# Gallus gallus Small ubiquitin-related modifier 1 (SUMO1) [Q8QGH2]

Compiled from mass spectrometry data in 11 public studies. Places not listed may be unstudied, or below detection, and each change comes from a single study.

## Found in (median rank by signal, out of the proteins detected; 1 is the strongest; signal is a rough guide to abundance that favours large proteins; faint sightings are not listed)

* chondrogenic micromass culture	rank 440 of 5900 (1 study)
* breast muscle	rank 390 of 1300 (1 study)
* DT40 cells	rank 1100 of 5100 (2 studies, 1000 to 1200)
* skeletal muscle	rank 510 of 1000 (1 study)
* embryonic fibroblasts	rank 790 of 2300 (1 study)
* brain	rank 1600 of 6300 (1 study)
* liver	rank 1300 of 3300 (2 studies, 620 to 1900)
* midbrain	rank 2800 of 5800 (1 study)
* bursa of Fabricius (Gallus gallus with Reticuloendotheliosis virus)	rank 3500 of 5600 (1 study)

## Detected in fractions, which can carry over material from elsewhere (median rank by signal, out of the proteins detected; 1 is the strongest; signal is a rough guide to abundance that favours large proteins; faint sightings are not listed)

* DT40 cells, chromatin	rank 63 of 4200 (1 study)

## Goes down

* day 15 vs day 1 of chondrogenic culture — chondrogenic micromass cultures from chicken embryonic limb bud chondroprogenitor cells — 3.9× (n=3)
* day 6 vs day 1 of chondrogenic culture — chondrogenic micromass cultures from chicken embryonic limb bud chondroprogenitor cells — 4.4× (n=3)

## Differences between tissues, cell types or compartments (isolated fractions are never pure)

* migrasomes (collagen) vs cell body — Gallus gallus embryo cells — 2.6× lower (n=3)
* migrasomes (trypsin) vs cell body — Gallus gallus embryo cells — 2.4× lower (n=2)